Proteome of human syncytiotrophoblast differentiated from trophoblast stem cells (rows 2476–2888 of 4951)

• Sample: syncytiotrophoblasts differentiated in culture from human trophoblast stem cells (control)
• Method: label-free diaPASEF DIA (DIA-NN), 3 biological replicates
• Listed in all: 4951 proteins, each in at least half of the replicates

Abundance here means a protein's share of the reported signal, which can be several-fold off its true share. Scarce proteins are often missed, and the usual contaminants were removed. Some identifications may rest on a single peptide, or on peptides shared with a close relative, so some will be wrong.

symbol,protein name,share (ppm),seen in
SHC1,SHC-transforming protein 1,56,3/3
AASDHPPT,L-aminoadipate-semialdehyde dehydrogenase-phosphopantetheinyl transferase,56,3/3
PUDP,Pseudouridine-5'-phosphatase,56,3/3
UBE2O,(E3-independent) E2 ubiquitin-conjugating enzyme,55,3/3
CASP6,Caspase-6,55,3/3
IKBIP,Inhibitor of nuclear factor kappa-B kinase-interacting protein,55,3/3
KGD4,Alpha-ketoglutarate dehydrogenase component 4,55,3/3
ASCC3,Activating signal cointegrator 1 complex subunit 3,55,3/3
LSM4,U6 snRNA-associated Sm-like protein LSm4,55,3/3
KYAT1,Kynurenine--oxoglutarate transaminase 1,55,3/3
ZPR1,Zinc finger protein ZPR1,55,3/3
DDX47,Probable ATP-dependent RNA helicase DDX47,55,3/3
PEDS1,Plasmanylethanolamine desaturase 1,55,3/3
SFRP1,Secreted frizzled-related protein 1,55,3/3
GIPC1,PDZ domain-containing protein GIPC1,55,3/3
TEX10,Testis-expressed protein 10,55,3/3
POLR2B,DNA-directed RNA polymerase II subunit RPB2,55,3/3
MYG1,MYG1 exonuclease,55,3/3
SLC40A1,Ferroportin,55,3/3
ALPL,"Alkaline phosphatase, tissue-nonspecific isozyme",55,3/3
MRPL1,Large ribosomal subunit protein uL1m,55,3/3
GALK2,N-acetylgalactosamine kinase,55,3/3
GGA3/GGA2/GGA1,ADP-ribosylation factor-binding protein GGA3,55,3/3
DCTD,Deoxycytidylate deaminase,55,3/3
CTSC,Dipeptidyl peptidase 1,55,3/3
DDAH1/DDAH2,"N(G),N(G)-dimethylarginine dimethylaminohydrolase 1",55,3/3
HSPA13,Heat shock 70 kDa protein 13,55,3/3
AACS,Acetoacetyl-CoA synthetase,55,3/3
CFAP20,Cilia- and flagella-associated protein 20,55,3/3
APLP2,Amyloid beta precursor like protein 2,55,3/3
BNIP1,Vesicle transport protein SEC20,54,3/3
COASY,Bifunctional coenzyme A synthase,54,3/3
ACO1,Cytoplasmic aconitate hydratase,54,3/3
TJP1,Tight junction protein 1,54,3/3
LIFR,Leukemia inhibitory factor receptor,54,3/3
NDUFB7,NADH dehydrogenase [ubiquinone] 1 beta subcomplex subunit 7,54,3/3
WIPI1,WD repeat domain phosphoinositide-interacting protein 1,54,3/3
DNAJB4,DnaJ homolog subfamily B member 4,54,3/3
HERC4,Probable E3 ubiquitin-protein ligase HERC4,54,3/3
EMC3,ER membrane protein complex subunit 3,54,3/3
SNW1,SNW domain-containing protein 1,54,3/3
MRPL24,Large ribosomal subunit protein uL24m,54,3/3
MAPK9,Mitogen-activated protein kinase 9,54,3/3
ITGA3,Integrin alpha-3,54,3/3
RAP1A,Ras-related protein Rap-1A,54,3/3
LY6G6C,Lymphocyte antigen 6 complex locus protein G6c,54,3/3
ANPEP,Aminopeptidase N,54,3/3
GLA,Alpha-galactosidase A,54,3/3
FLOT2,Flotillin-2,54,3/3
YIF1A,Protein YIF1A,54,3/3
SYNGR1,Synaptogyrin-1,54,3/3
CD2BP2,CD2 antigen cytoplasmic tail-binding protein 2,54,3/3
GCLC,Glutamate--cysteine ligase catalytic subunit,54,3/3
JAGN1,Protein jagunal homolog 1,54,3/3
GOLGA7,Golgin subfamily A member 7,54,3/3
HPDL,4-hydroxyphenylpyruvate dioxygenase-like protein,54,3/3
CRMP1/DPYSL3/DPYSL2,Dihydropyrimidinase-related protein 1,54,3/3
ACSF2,"Medium-chain acyl-CoA ligase ACSF2, mitochondrial",54,3/3
MRPL22,Large ribosomal subunit protein uL22m,54,3/3
NFU1,"NFU1 iron-sulfur cluster scaffold homolog, mitochondrial",54,3/3
C2orf72,Uncharacterized protein C2orf72,53,3/3
KCTD12,BTB/POZ domain-containing protein KCTD12,53,3/3
MRPL4,Large ribosomal subunit protein uL4m,53,3/3
CHMP4A,Charged multivesicular body protein 4a,53,3/3
LPP,Lipoma-preferred partner,53,3/3
CZIB,CXXC motif containing zinc binding protein,53,3/3
PALM3,Paralemmin-3,53,3/3
ERC2/ERC1,ERC protein 2,53,3/3
ACTR10,Actin-related protein 10,53,3/3
MRPL37,Large ribosomal subunit protein mL37,53,3/3
CPSF2,Cleavage and polyadenylation specificity factor subunit 2,53,3/3
PTK2/PTK2B,Focal adhesion kinase 1,53,3/3
MFSD10,Major facilitator superfamily domain-containing protein 10,53,3/3
PBXIP1,Pre-B-cell leukemia transcription factor-interacting protein 1,53,3/3
SMC1A,Structural maintenance of chromosomes protein 1A,53,3/3
MPRIP,Myosin phosphatase Rho-interacting protein,53,3/3
PRPF4,U4/U6 small nuclear ribonucleoprotein Prp4,53,3/3
PHPT1,14 kDa phosphohistidine phosphatase,53,3/3
SYMPK,Symplekin,53,3/3
DNAJC5,DnaJ homolog subfamily C member 5,53,3/3
ATG9A,Autophagy-related protein 9A,53,3/3
CERS5,Ceramide synthase 5,53,3/3
TMEM41A,Transmembrane protein 41A,53,3/3
TPD52L1,Tumor protein D53,53,3/3
MME,Neprilysin,53,3/3
ATG3,Ubiquitin-like-conjugating enzyme ATG3,53,3/3
AGL,Glycogen debranching enzyme,53,3/3
CPSF3,Cleavage and polyadenylation specificity factor subunit 3,53,3/3
TMED1,Transmembrane emp24 domain-containing protein 1,53,3/3
RNF7,RING-box protein 2,53,3/3
SF3B5,Splicing factor 3B subunit 5,53,3/3
CD99,CD99 antigen,53,3/3
SDC4,Syndecan-4,53,3/3
TSSC4,U5 small nuclear ribonucleoprotein TSSC4,53,3/3
MRPS7,Small ribosomal subunit protein uS7m,52,3/3
ALG1,Chitobiosyldiphosphodolichol beta-mannosyltransferase,52,3/3
DHX30,ATP-dependent RNA helicase DHX30,52,3/3
RTCA,RNA 3'-terminal phosphate cyclase,52,3/3
LRBA,Lipopolysaccharide-responsive and beige-like anchor protein,52,3/3
RCOR3/RCOR1,REST corepressor 3,52,3/3
DNAJA3,"DnaJ homolog subfamily A member 3, mitochondrial",52,3/3
RRP9,U3 small nucleolar RNA-interacting protein 2,52,3/3
ALG9,"Alpha-1,2-mannosyltransferase ALG9",52,3/3
EXOC3,Exocyst complex component 3,52,3/3
CUL4A/CUL4B,Cullin-4A,52,3/3
QNG1,Queuosine 5'-phosphate N-glycosylase/hydrolase,52,3/3
RCOR1,REST corepressor 1,52,3/3
DNAJC1,DnaJ homolog subfamily C member 1,52,3/3
WNK1,Serine/threonine-protein kinase WNK1,52,3/3
PTPN23,Tyrosine-protein phosphatase non-receptor type 23,52,3/3
PPAT,Amidophosphoribosyltransferase,52,3/3
ANK2/AFG3L2,Ankyrin-2,52,2/3
RAP2B,Ras-related protein Rap-2b,52,3/3
XPO4,Exportin-4,52,3/3
GTF2F1,General transcription factor IIF subunit 1,52,3/3
PPP2R5B/PPP2R5E,Serine/threonine-protein phosphatase 2A 56 kDa regulatory subunit beta isoform,52,3/3
CLPTM1L,Lipid scramblase CLPTM1L,52,3/3
BABAM2,BRISC and BRCA1-A complex member 2,52,3/3
MOB2,MOB kinase activator 2,52,3/3
EXOC5,Exocyst complex component 5,52,3/3
MMGT1,ER membrane protein complex subunit 5,52,3/3
ATP6V1C2,V-type proton ATPase subunit C 2,52,3/3
MRPL18,Large ribosomal subunit protein uL18m,52,3/3
OXA1L,Mitochondrial inner membrane protein OXA1L,52,3/3
ELAC2,Zinc phosphodiesterase ELAC protein 2,52,3/3
CLNS1A,Methylosome subunit pICln,52,3/3
RIPOR2,Rho family-interacting cell polarization regulator 2,52,3/3
NDUFAB1,"Acyl carrier protein, mitochondrial",52,3/3
GUK1,Guanylate kinase,52,3/3
DLG1,Disks large homolog 1,52,3/3
SLTM,SAFB-like transcription modulator,52,3/3
WDFY1,WD repeat and FYVE domain-containing protein 1,52,3/3
MFN2,Mitofusin-2,52,3/3
ATP11A,Phospholipid-transporting ATPase IH,52,3/3
MRRF,"Ribosome-recycling factor, mitochondrial",52,3/3
P3H1,Prolyl 3-hydroxylase 1,52,3/3
CDC42EP1,Cdc42 effector protein 1,51,3/3
ABCD3,ATP-binding cassette sub-family D member 3,51,3/3
HLA-C,"HLA class I histocompatibility antigen, C alpha chain",51,3/3
MIA3,Transport and Golgi organization protein 1 homolog,51,3/3
RRP1,Ribosomal RNA processing protein 1 homolog A,51,3/3
MAP2K7,Dual specificity mitogen-activated protein kinase kinase 7,51,3/3
NARS2,Asparaginyl-tRNA synthetase,51,3/3
NOC2L,Nucleolar complex protein 2 homolog,51,3/3
HAGH,"Hydroxyacylglutathione hydrolase, mitochondrial",51,3/3
SERPINB6,Serpin B6,51,3/3
WASF2,Actin-binding protein WASF2,51,3/3
APH1A,Gamma-secretase subunit APH-1A,51,3/3
SYS1,Protein SYS1 homolog,51,3/3
MRPL19,Large ribosomal subunit protein bL19m,51,3/3
FBXO22,F-box only protein 22,51,3/3
NDUFS3,"NADH dehydrogenase [ubiquinone] iron-sulfur protein 3, mitochondrial",51,3/3
UBE2D1/UBE2D4,Ubiquitin-conjugating enzyme E2 D1,51,3/3
LIMS1/LIMS2,LIM and senescent cell antigen-like-containing domain protein 1,51,3/3
EIF2B3,Translation initiation factor eIF2B subunit gamma,51,3/3
CASK,Peripheral plasma membrane protein CASK,51,3/3
NIF3L1,NIF3-like protein 1,51,3/3
RBBP9,Serine hydrolase RBBP9,51,3/3
RAB11FIP1,Rab11 family-interacting protein 1,51,3/3
SMPD4,Sphingomyelin phosphodiesterase 4,51,3/3
SCAMP4,Secretory carrier-associated membrane protein 4,51,3/3
ADAMTS20,A disintegrin and metalloproteinase with thrombospondin motifs 20,51,3/3
DNAJC11,DnaJ homolog subfamily C member 11,51,3/3
NUP35,Nucleoporin NUP35,51,3/3
PPL,Periplakin,51,3/3
SDHC,"Succinate dehydrogenase cytochrome b560 subunit, mitochondrial",51,3/3
PLGRKT,Plasminogen receptor (KT),51,3/3
P4HA1,Prolyl 4-hydroxylase subunit alpha-1,51,3/3
SETD3,Actin-histidine N-methyltransferase,51,3/3
PPP4R1,Serine/threonine-protein phosphatase 4 regulatory subunit 1,51,3/3
HIBADH,"3-hydroxyisobutyrate dehydrogenase, mitochondrial",51,3/3
GDPD3,Lysophospholipase D GDPD3,51,3/3
LCMT1,Leucine carboxyl methyltransferase 1,50,3/3
TMEM30A,Cell cycle control protein 50A,50,3/3
SLC6A6,Sodium- and chloride-dependent taurine transporter,50,3/3
SLC25A22,Mitochondrial glutamate carrier 1,50,3/3
TOR1AIP1,Torsin-1A-interacting protein 1,50,3/3
RAB9A,Ras-related protein Rab-9A,50,3/3
ENO2,Gamma-enolase,50,3/3
CAPS,Calcyphosin,50,3/3
CYP51A1,Lanosterol 14-alpha demethylase,50,3/3
CLASP2,CLIP-associating protein 2,50,3/3
RMND1,Required for meiotic nuclear division protein 1 homolog,50,3/3
AGRN,Agrin,50,3/3
STRIP1/STRIP2,Striatin-interacting protein 1,50,3/3
GDE1,Glycerophosphodiester phosphodiesterase 1,50,3/3
PABPN1,Polyadenylate-binding protein 2,50,3/3
HSP90AA4P,Putative heat shock protein HSP 90-alpha A4,50,3/3
MCU,"Calcium uniporter protein, mitochondrial",50,3/3
ATG16L1,Autophagy-related protein 16-1,50,3/3
MOV10,Helicase MOV-10,50,3/3
ITPA,Inosine triphosphate pyrophosphatase,50,3/3
RAB3GAP2,Rab3 GTPase-activating protein non-catalytic subunit,50,3/3
TMEM126A,Transmembrane protein 126A,50,3/3
SIGIRR,Single Ig IL-1-related receptor,50,3/3
PACS1,Phosphofurin acidic cluster sorting protein 1,50,3/3
PAM16,Mitochondrial import inner membrane translocase subunit TIM16,50,3/3
DENND2D,DENN domain-containing protein 2D,50,3/3
RABL6,Rab-like protein 6,49,3/3
RTF1,RNA polymerase-associated protein RTF1 homolog,49,3/3
PDHX,"Pyruvate dehydrogenase protein X component, mitochondrial",49,3/3
HEBP1,Heme-binding protein 1,49,3/3
ADAM19,Disintegrin and metalloproteinase domain-containing protein 19,49,3/3
DUS3L,tRNA-dihydrouridine(47) synthase [NAD(P)(+)]-like,49,3/3
DDAH2,Putative hydrolase DDAH2,49,3/3
ISCA1,"Iron-sulfur cluster assembly 1 homolog, mitochondrial",49,3/3
GALK1,Galactokinase,49,3/3
ELP1,Elongator complex protein 1,49,3/3
PPIP5K2,Inositol hexakisphosphate and diphosphoinositol-pentakisphosphate kinase 2,49,3/3
SLC4A2,Anion exchange protein 2,49,3/3
UBAP2,Ubiquitin-associated protein 2,49,3/3
EMC6,ER membrane protein complex subunit 6,49,3/3
LIG3,DNA ligase 3,49,3/3
NHP2,H/ACA ribonucleoprotein complex subunit 2,49,3/3
MON2,Protein MON2 homolog,49,3/3
TPBG,Trophoblast glycoprotein,49,3/3
RBM10,RNA-binding protein 10,49,3/3
CYP20A1,Cytochrome P450 20A1,49,3/3
NDUFAF3,NADH dehydrogenase [ubiquinone] 1 alpha subcomplex assembly factor 3,49,3/3
CST3,Cystatin-C,49,3/3
BOP1,Ribosome biogenesis protein BOP1,49,3/3
ARMCX3,Armadillo repeat-containing X-linked protein 3,49,3/3
APOOL,MICOS complex subunit MIC27,49,3/3
ARFGEF2/ARFGEF1,Brefeldin A-inhibited guanine nucleotide-exchange protein 2,49,3/3
PRPF3,U4/U6 small nuclear ribonucleoprotein Prp3,49,3/3
PPP1R10,Serine/threonine-protein phosphatase 1 regulatory subunit 10,49,3/3
CNP,"2',3'-cyclic-nucleotide 3'-phosphodiesterase",49,3/3
ARID3B,AT-rich interactive domain-containing protein 3B,49,3/3
CROCC,Rootletin,49,2/3
PDS5A,Sister chromatid cohesion protein PDS5 homolog A,49,3/3
POLR2E,"DNA-directed RNA polymerases I, II, and III subunit RPABC1",49,3/3
JAM3,Junctional adhesion molecule C,49,2/3
FN3KRP,Ketosamine-3-kinase,49,3/3
KLRG2,Killer cell lectin-like receptor subfamily G member 2,49,3/3
SLC20A2,Sodium-dependent phosphate transporter 2,49,3/3
PLCB3,"1-phosphatidylinositol 4,5-bisphosphate phosphodiesterase beta-3",49,3/3
ERGIC1,Endoplasmic reticulum-Golgi intermediate compartment protein 1,49,3/3
CCS,Copper chaperone for superoxide dismutase,48,3/3
CISD2,CDGSH iron-sulfur domain-containing protein 2,48,3/3
SMC2,Structural maintenance of chromosomes protein 2,48,3/3
STK38,Serine/threonine-protein kinase 38,48,3/3
NDUFA6,NADH dehydrogenase [ubiquinone] 1 alpha subcomplex subunit 6,48,3/3
NDUFS4,"NADH dehydrogenase [ubiquinone] iron-sulfur protein 4, mitochondrial",48,3/3
LTN1,E3 ubiquitin-protein ligase listerin,48,3/3
TTC9C,Tetratricopeptide repeat protein 9C,48,3/3
APPL1,DCC-interacting protein 13-alpha,48,3/3
HAX1,HCLS1-associated protein X-1,48,3/3
MAST4/MAST3/RPS6KA3/…,Microtubule-associated serine/threonine-protein kinase 4,48,2/3
NAA35,"N-alpha-acetyltransferase 35, NatC auxiliary subunit",48,3/3
SEMA4B,Semaphorin-4B,48,3/3
DNMT1,DNA (cytosine-5)-methyltransferase 1,48,3/3
ARPP19,cAMP-regulated phosphoprotein 19,48,2/3
RCN2,Reticulocalbin-2,48,3/3
LSR,Lipolysis-stimulated lipoprotein receptor,48,3/3
ELP2,Elongator complex protein 2,48,3/3
BLMH,Bleomycin hydrolase,48,3/3
PARVB/PARVA,Beta-parvin,48,3/3
SLC17A5,Sialin,48,3/3
TXNDC12,Thioredoxin domain-containing protein 12,48,3/3
GSPT2,Eukaryotic peptide chain release factor GTP-binding subunit ERF3B,48,3/3
C4A/C4B,Complement C4-A,48,3/3
DDA1,DET1- and DDB1-associated protein 1,48,3/3
POFUT2,GDP-fucose protein O-fucosyltransferase 2,48,3/3
RAB3GAP1,Rab3 GTPase-activating protein catalytic subunit,48,3/3
HIBCH,"3-hydroxyisobutyryl-CoA hydrolase, mitochondrial",48,3/3
BAD,Bcl2-associated agonist of cell death,48,3/3
TRIR,Telomerase RNA component interacting RNase,48,3/3
CUL4B,Cullin-4B,48,3/3
VAMP7,Vesicle-associated membrane protein 7,48,3/3
NPM3,Nucleoplasmin-3,48,3/3
LYPLAL1,Lysophospholipase-like protein 1,48,3/3
SMARCE1,SWI/SNF-related matrix-associated actin-dependent regulator of chromatin subfamily E member 1,48,3/3
RAB17,Ras-related protein Rab-17,47,3/3
NOSIP,Nitric oxide synthase-interacting protein,47,3/3
RFC4,Replication factor C subunit 4,47,3/3
CYBC1,Cytochrome b-245 chaperone 1,47,3/3
EPHA2/EPHB2/EPHB3/…,Ephrin type-A receptor 2,47,3/3
CYB5A,Cytochrome b5,47,3/3
MRPS15,Small ribosomal subunit protein uS15m,47,3/3
VMA21,Vacuolar ATPase assembly integral membrane protein VMA21,47,2/3
KIF21A,Kinesin-like protein KIF21A,47,3/3
GTF3C5,General transcription factor 3C polypeptide 5,47,3/3
NIPSNAP2,Protein NipSnap homolog 2,47,3/3
TST,Thiosulfate sulfurtransferase,47,3/3
PIK3R2/PIK3R1/PIK3R3,Phosphatidylinositol 3-kinase regulatory subunit beta,47,3/3
POFUT1,GDP-fucose protein O-fucosyltransferase 1,47,3/3
BCAM,Basal cell adhesion molecule,47,3/3
DNAJB12,DnaJ homolog subfamily B member 12,47,3/3
HS1BP3,HCLS1-binding protein 3,47,3/3
ELAVL4/ELAVL1/ELAVL2,ELAV-like protein 4,47,2/3
GNG5/GNG5B,Guanine nucleotide-binding protein G(I)/G(S)/G(O) subunit gamma-5,47,3/3
PPP3CA,Protein phosphatase 3 catalytic subunit alpha,47,3/3
SELENOH,Selenoprotein H,47,3/3
ECHDC1,Ethylmalonyl-CoA decarboxylase,47,3/3
CRAT,Carnitine O-acetyltransferase,47,3/3
MAD2L1,Mitotic spindle assembly checkpoint protein MAD2A,47,3/3
INHA,Inhibin alpha chain,47,3/3
CAMK2G,Calcium/calmodulin-dependent protein kinase type II subunit gamma,47,3/3
CNPY3,Protein canopy homolog 3,47,3/3
AGPS,"Alkyldihydroxyacetonephosphate synthase, peroxisomal",47,3/3
RIPK2,Receptor-interacting serine/threonine-protein kinase 2,47,3/3
PSTPIP2,Proline-serine-threonine phosphatase-interacting protein 2,47,3/3
FNBP1L,Formin-binding protein 1-like,47,3/3
ABCB8,Mitochondrial potassium channel ATP-binding subunit,47,3/3
THOC1,THO complex subunit 1,46,3/3
ASCC2,Activating signal cointegrator 1 complex subunit 2,46,3/3
USP39,Ubiquitin carboxyl-terminal hydrolase 39,46,3/3
SEC61G,Protein transport protein Sec61 subunit gamma,46,3/3
FAM114A2,Protein FAM114A2,46,3/3
CIAO2B,Cytosolic iron-sulfur assembly component 2B,46,3/3
DOCK11/DOCK10/DOCK9,Dedicator of cytokinesis protein 11,46,3/3
UXS1,UDP-glucuronic acid decarboxylase 1,46,3/3
ELMO1,Engulfment and cell motility protein 1,46,3/3
SLC1A5,Neutral amino acid transporter B(0),46,3/3
PI4KA,Phosphatidylinositol 4-kinase alpha,46,3/3
COG7,Conserved oligomeric Golgi complex subunit 7,46,3/3
POLR2L,"DNA-directed RNA polymerases I, II, and III subunit RPABC5",46,3/3
ACOX3,Peroxisomal acyl-coenzyme A oxidase 3,46,3/3
SCYL2,SCY1-like protein 2,46,3/3
SART1,U4/U6.U5 tri-snRNP-associated protein 1,46,3/3
DDX27,Probable ATP-dependent RNA helicase DDX27,46,3/3
NDUFAF4,NADH dehydrogenase [ubiquinone] 1 alpha subcomplex assembly factor 4,46,3/3
AGTRAP,Type-1 angiotensin II receptor-associated protein,46,3/3
S100A16,Protein S100-A16,46,3/3
CTBP1,C-terminal-binding protein 1,46,3/3
TSNAX,Translin-associated protein X,46,3/3
AKT1/AKT2/AKT3,RAC-alpha serine/threonine-protein kinase,46,3/3
GALM,Galactose mutarotase,46,3/3
VIM,Vimentin,46,2/3
FIS1,Mitochondrial fission 1 protein,46,3/3
EXOC1,Exocyst complex component 1,46,3/3
MRPS33,Small ribosomal subunit protein mS33,46,3/3
HOOK3,Protein Hook homolog 3,46,3/3
PNPLA6,Patatin-like phospholipase domain-containing protein 6,46,3/3
COG4,Conserved oligomeric Golgi complex subunit 4,46,3/3
POLR2A,DNA-directed RNA polymerase II subunit RPB1,46,3/3
MAN2B1,Lysosomal alpha-mannosidase,46,3/3
ANGPT4,Angiopoietin-4,45,3/3
TRIP11,Thyroid receptor-interacting protein 11,45,3/3
VKORC1,Vitamin K epoxide reductase complex subunit 1,45,3/3
OSBPL11,Oxysterol-binding protein-related protein 11,45,3/3
TSR1,Pre-rRNA-processing protein TSR1 homolog,45,3/3
PIP4K2A,Phosphatidylinositol 5-phosphate 4-kinase type-2 alpha,45,3/3
EXOSC5,Exosome complex component RRP46,45,3/3
PIGU,GPI-anchor transamidase component PIGU,45,3/3
HACD2,Very-long-chain (3R)-3-hydroxyacyl-CoA dehydratase 2,45,3/3
RAMAC/RAMACL,RNA guanine-N7 methyltransferase activating subunit,45,3/3
UBTF,Nucleolar transcription factor 1,45,3/3
LLPH,Protein LLP homolog,45,3/3
SIDT2,SID1 transmembrane family member 2,45,3/3
CKM/CKB,Creatine kinase M-type,45,3/3
VPS16,Vacuolar protein sorting-associated protein 16 homolog,45,3/3
HSD17B11,Estradiol 17-beta-dehydrogenase 11,45,3/3
SLC29A1,Equilibrative nucleoside transporter 1,45,3/3
POLR1D,DNA-directed RNA polymerases I and III subunit RPAC2,45,3/3
IMPA1,Inositol monophosphatase 1,45,3/3
CALB2,Calretinin,45,3/3
P4HA2,Prolyl 4-hydroxylase subunit alpha-2,45,3/3
PPP2R5A/PPP2R5E,Serine/threonine-protein phosphatase 2A 56 kDa regulatory subunit alpha isoform,45,3/3
RO60,RNA-binding protein RO60,45,3/3
DOCK7,Dedicator of cytokinesis protein 7,45,3/3
DDX49,Probable ATP-dependent RNA helicase DDX49,45,3/3
TNPO3,Transportin-3,45,3/3
TRIP12,E3 ubiquitin-protein ligase TRIP12,45,3/3
LPCAT1,Lysophosphatidylcholine acyltransferase 1,45,3/3
ARL2,ADP-ribosylation factor-like protein 2,45,3/3
CSK,Tyrosine-protein kinase CSK,45,3/3
STRN3,Striatin-3,45,3/3
TRMT1,tRNA (guanine(26)-N(2))-dimethyltransferase,45,3/3
ADPGK,ADP-dependent glucokinase,45,3/3
NFYC,Nuclear transcription factor Y subunit gamma,45,3/3
TAP2/ABCB10/ABCB8,Antigen peptide transporter 2,45,3/3
MRPL41,Large ribosomal subunit protein mL41,45,3/3
SAMM50,Sorting and assembly machinery component 50 homolog,45,3/3
GEMIN4,Gem-associated protein 4,45,3/3
DHODH,"Dihydroorotate dehydrogenase (quinone), mitochondrial",45,3/3
ALAS1,"5-aminolevulinate synthase, non-specific, mitochondrial",45,3/3
TFB2M,"Dimethyladenosine transferase 2, mitochondrial",45,3/3
AP1S2/AP1S1,AP-1 complex subunit sigma-2,45,3/3
TENT5A,Terminal nucleotidyltransferase 5A,45,3/3
NUP58,Nucleoporin p58/p45,45,3/3
TBC1D15,TBC1 domain family member 15,45,3/3
BIRC6,Dual E2 ubiquitin-conjugating enzyme/E3 ubiquitin-protein ligase BIRC6,44,3/3
CEBPB,CCAAT/enhancer-binding protein beta,44,3/3
ENOPH1,Enolase-phosphatase E1,44,3/3
PDLIM7,PDZ and LIM domain protein 7,44,3/3
TWF2,Twinfilin-2,44,3/3
CDCP1,CUB domain-containing protein 1,44,3/3
STAT5A/STAT5B,Signal transducer and activator of transcription 5A,44,3/3
HSPG2,Basement membrane-specific heparan sulfate proteoglycan core protein,44,3/3
SMPDL3B,Acid sphingomyelinase-like phosphodiesterase 3b,44,3/3
RBM4,RNA-binding protein 4,44,3/3
DUSP12,Dual specificity protein phosphatase 12,44,3/3
NCAPD2,Condensin complex subunit 1,44,3/3
SDF2,Stromal cell-derived factor 2,44,3/3
FNDC3B,Fibronectin type III domain-containing protein 3B,44,3/3
DCAF1,DDB1- and CUL4-associated factor 1,44,3/3
TP53BP1,TP53-binding protein 1,44,3/3
FAM114A1,Protein NOXP20,44,3/3
GULP1,PTB domain-containing engulfment adapter protein 1,44,3/3
GPKOW,G-patch domain and KOW motifs-containing protein,44,3/3
UCK2/UCK1,Uridine-cytidine kinase 2,44,3/3
DENND10/DENND10P1,DENN domain-containing protein 10,44,3/3
S100A9,Protein S100-A9,44,3/3
DSC2,Desmocollin-2,44,3/3
MRM3,"rRNA methyltransferase 3, mitochondrial",44,3/3
NAGA,Alpha-N-acetylgalactosaminidase,44,3/3
SDAD1,Protein SDA1 homolog,44,3/3
LUC7L3,Luc7-like protein 3,44,3/3
GPAT4,Glycerol-3-phosphate acyltransferase 4,44,3/3
PIK3CB,"Phosphatidylinositol 4,5-bisphosphate 3-kinase catalytic subunit beta isoform",44,3/3
CREB1/ATF1,Cyclic AMP-responsive element-binding protein 1,44,2/3
COG2,Conserved oligomeric Golgi complex subunit 2,44,3/3